# SP8 – Transcription factor Sp8 in Homo sapiens

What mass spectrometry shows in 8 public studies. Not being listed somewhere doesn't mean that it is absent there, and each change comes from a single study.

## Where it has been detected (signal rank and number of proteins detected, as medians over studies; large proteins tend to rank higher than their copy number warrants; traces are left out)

gastric cancer cell lines: rank 2600 of 7500 (1 study)
skeletal muscle: rank 3000 of 5100 (1 study)

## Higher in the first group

day 9 of differentiation vs day 0 iPSCs [human Ff-I01 iPSCs differentiated into hepatocyte-like cells in 2D culture]: 6.3x (n=3)
day 11 of differentiation vs day 0 iPSCs [human Ff-I01 iPSCs differentiated into hepatocyte-like cells in 2D culture]: 32x (n=3)
day 13 of differentiation vs day 0 iPSCs [human Ff-I01 iPSCs differentiated into hepatocyte-like cells in 2D culture]: 11x (n=3)

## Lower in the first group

MG132 vs DMSO in complete medium [human HEK293T cells]: 2.4x (n=4)
day 7 of neuronal induction vs undifferentiated iPSCs [human iPSC-derived cells carrying doxycycline-inducible NGN2, cultured feeder-free]: quantified only in iPSC (n=3)
day 14 of neuronal induction vs undifferentiated iPSCs [human iPSC-derived cells carrying doxycycline-inducible NGN2, cultured feeder-free]: 2.2x (n=3)

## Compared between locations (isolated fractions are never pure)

hiPS cells vs HEK293 cells, both carrying inducible KRAB-dCas9 [Homo sapiens]: 6.4x higher (n=3)
nucleus vs whole cell input [human neural stem cells]: 2.4x higher (n=4)

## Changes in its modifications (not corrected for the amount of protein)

S415 phosphorylation (A0A087X0Q6): 1 day vs 0 min of differentiation [human pluripotent stem cells differentiating into cerebral organoids]: 3.6x higher (n=4)
S415 phosphorylation (A0A087X0Q6): 4 days vs 0 min of differentiation [human pluripotent stem cells differentiating into cerebral organoids]: 3.8x higher (n=4)
S426 phosphorylation (A0A087X0Q6): 1 day vs 0 min of differentiation [human pluripotent stem cells differentiating into cerebral organoids]: 2.4x higher (n=4)
S426 phosphorylation (A0A087X0Q6): 4 days vs 0 min of differentiation [human pluripotent stem cells differentiating into cerebral organoids]: 5.2x higher (n=4)
S426 phosphorylation (A0A087X0Q6): 8 days vs 0 min of differentiation [human pluripotent stem cells differentiating into cerebral organoids]: 3.5x higher (n=4)